# Mus musculus Mfsd6 (Major facilitator superfamily domain-containing protein 6)

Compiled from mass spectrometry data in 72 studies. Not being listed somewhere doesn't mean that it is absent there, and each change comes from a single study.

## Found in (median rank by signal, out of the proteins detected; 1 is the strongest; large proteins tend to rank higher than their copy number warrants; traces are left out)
* femur  rank 1300 of 6200 (1 study)
* glomerular endothelial cells  rank 1100 of 4000 (1 study)
* forearm bone  rank 1400 of 6400 (1 study)
* pelvis  rank 1500 of 6100 (1 study)
* cortex  rank 1800 of 6700 (1 study)
* peritoneal mast cells  rank 2200 of 4700 (1 study)
* hypothalamus  rank 2800 of 7100 (3 studies, 2300 to 4400)
* stomach  rank 3000 of 7100 (1 study)
* lung  rank 3200 of 8000 (4 studies, 2500 to 5400)
* thalamus  rank 3500 of 8800 (1 study)
* calvaria  rank 2600 of 4600 (1 study)
* large intestine  rank 3400 of 7300 (1 study)
* nucleus accumbens  rank 3000 of 5400 (1 study)
* brain  rank 3300 of 6600 (16 studies, middle half 2400 to 4000)
* mast cells  rank 3500 of 6600 (1 study)
* colon  rank 4100 of 8800 (3 studies, 800 to 4600)
* sublingual gland  rank 2700 of 3900 (1 study)
* Paneth cells (Mus musculus with Salmonella enterica)  rank 2900 of 4600 (1 study)
* cerebral cortex  rank 3700 of 6800 (4 studies, 2700 to 4500)
* colon epithelial cells  rank 3800 of 7300 (2 studies, 3000 to 4600)
* proximal colon  rank 3500 of 5900 (1 study)
* hippocampus  rank 3800 of 6700 (9 studies, middle half 2000 to 3900)
* distal colon  rank 3600 of 6000 (1 study)
* cytotoxic T cells  rank 3800 of 6600 (1 study)
* Paneth cells  rank 3200 of 4600 (1 study)
* cerebellum  rank 3900 of 6700 (2 studies, 3400 to 4500)
* podocytes  rank 4100 of 7400 (1 study)
* colon epithelium (Mus musculus with Citrobacter rodentium)  rank 3800 of 6300 (1 study)
* heart  rank 3800 of 6000 (1 study)
* small intestine  rank 3500 of 5200 (1 study)
* pancreas  rank 4400 of 7400 (2 studies, 4100 to 4700)
* primary neurons  rank 4900 of 9200 (1 study)
* kidney glomerulus  rank 4800 of 8800 (1 study)
* hepatoma cells  rank 4900 of 8600 (1 study)
* striatum  rank 4600 of 7200 (4 studies, 3700 to 6100)
* forebrain  rank 4700 of 7600 (1 study)
* retina  rank 4700 of 7300 (1 study)
* CD8+ T cells  rank 4500 of 6500 (1 study)
* glomeruli  rank 6000 of 9700 (1 study)
* cortical neurons  rank 5900 of 8600 (1 study)

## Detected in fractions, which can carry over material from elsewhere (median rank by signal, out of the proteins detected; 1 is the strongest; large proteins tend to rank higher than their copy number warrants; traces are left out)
* brain and spinal cord, myelin  rank 420 of 4400 (1 study)
* brain, extracellular vesicles  rank 750 of 3700 (1 study)

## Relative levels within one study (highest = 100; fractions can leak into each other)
* brain 100, kidney 30, liver 24
* brain 100, lung 64, stomach 62, large intestine 52, down to small intestine 47
* dorsal spinal cord 100, paw skin 20, dorsal root ganglion 18
* fractions of 4T1 cells: motile vesicles 100, 2800 g pellet 61, large extracellular vesicles 23, blebbisomes 16, down to small extracellular vesicles 9

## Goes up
* splenic CD23+ B cells from mice, purified and stimulated in vitro | TLR9 ligand added vs none, in wild-type B cells stimulated with anti-IgM and anti-CD40 | 2.1x (n=4)
* splenic CD23+ B cells from mice, purified and stimulated in vitro | TLR9 ligand added vs none, in Rock1 knockout B cells stimulated with anti-IgM and anti-CD40 | 1.8x (n=4)
* brain of C57BL/6J mice | 4 weeks vs 1 week of age | 1.7x (n=9)
* cultured primary mouse mast cells | IgE and IL-4 vs untreated | 1.6x (n=4)

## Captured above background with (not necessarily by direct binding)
* streptavidin pull-downs of biotinylated proteins from isolated cortical blood vessels of adult mice with astrocyte-specific AAV expression | astrocyte TurboID endfoot pull-down vs tdTomato control pull-down, both PBS-injected | quantified only in TurboID PBS (n=3)
* streptavidin pull-downs of biotinylated proteins from isolated cortical blood vessels of adult mice with astrocyte-specific AAV expression | astrocyte TurboID endfoot pull-down vs tdTomato control pull-down, both LPS-injected | quantified only in TurboID LPS (n=3)
* biotin-phenol proximity-labeled streptavidin pull-downs from AAV-infected primary mouse cortical neurons | APEX2-CDK3 proximity labeling vs control AAV | 9x (n=3)

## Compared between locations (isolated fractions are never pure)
* extracellular vesicles from mouse 4T1 breast cancer cells | MoVes vs small EVs | 13x higher (n=3)
* extracellular vesicles from mouse 4T1 breast cancer cells | MoVes vs large EVs | 3.7x higher (n=3)
* Mus musculus | dorsal spinal cord vs dorsal root ganglia | 5.5x higher (n=6)
* Mus musculus | kidney vs brain | 3.3x lower (n=2)
* Mus musculus | liver vs brain | 4.2x lower (n=2)
* Mus musculus | sorted mast cells vs total peritoneal exudate cells | 7.4x higher (n=6)
* Mus musculus | podocytes vs endothelial cells | 16x lower (n=5)

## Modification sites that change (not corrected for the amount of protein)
* T11 phosphorylation (Q8CBH5): striatum of mice | low dose SKF vs vehicle | quantified only in vehicle (n=4)
* T186 O-GalNAc glycosylation (Q8CBH5): submandibular gland of six-month-old female mice | Galnt3 knockout vs wild type | 5.4x higher (n=2)
* T186 O-GalNAc glycosylation (Q8CBH5): submandibular gland of six-month-old male mice | Galnt3 knockout vs wild type | 14x higher (n=2)